## Saccharomyces cerevisiae VAM3 Syntaxin VAM3

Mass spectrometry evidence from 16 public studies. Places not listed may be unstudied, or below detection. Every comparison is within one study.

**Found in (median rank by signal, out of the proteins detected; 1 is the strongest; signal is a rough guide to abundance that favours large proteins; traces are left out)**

- cultured cells — no. 2400 of 3900 (10 studies, middle half 2100 to 2600)

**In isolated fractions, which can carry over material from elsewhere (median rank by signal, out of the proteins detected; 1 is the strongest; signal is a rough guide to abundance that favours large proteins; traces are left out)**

- cultured cells, vacuoles — no. 280 of 2100 (1 study)
- cultured cells, vacuolar membrane — no. 410 of 2600 (1 study)
- cultured cells, 6,000 g pellet — no. 1100 of 4000 (1 study)

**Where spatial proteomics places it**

- vacuole — yeast cells

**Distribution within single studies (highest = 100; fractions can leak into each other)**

- fractions of cultured cells: 30 kDa filter retentate 100, 100 kDa filter retentate 69, 50 kDa filter retentate 35
- fractions of cultured cells: 6,000 g pellet 100, 3,000 g pellet 58, 1,000 g pellet 44, 12,000 g pellet 36, down to 78,000 g pellet 1

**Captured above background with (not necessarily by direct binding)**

- ALFA-tagged Lcb1 pull-down vs untagged control pull-down — anti-ALFA pull-downs from Saccharomyces cerevisiae cells — quantified only in Lcb1 wild type (n=3)

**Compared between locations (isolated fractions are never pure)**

- Elo3-isolated ER membranes vs whole cell lysate — Saccharomyces cerevisiae cells expressing Elo3 bait grown in SCD complete medium — 5.9× higher (n=3)
- Rtn1-isolated ER membranes vs whole cell lysate — Saccharomyces cerevisiae cells expressing Rtn1 bait grown in SCD complete medium — 6.6× higher (n=3)

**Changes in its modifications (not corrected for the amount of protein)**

- S147 phosphorylation (Q12241): nitrogen starvation vs exponential growth, wild type — Saccharomyces cerevisiae wild-type cells grown in synthetic dextrose complete medium — 2× higher (n=6)
- T73 and/or S74 phosphorylation (Q12241): nitrogen starvation vs exponential growth, wild type — Saccharomyces cerevisiae wild-type cells grown in synthetic dextrose complete medium — 4.9× higher (n=6)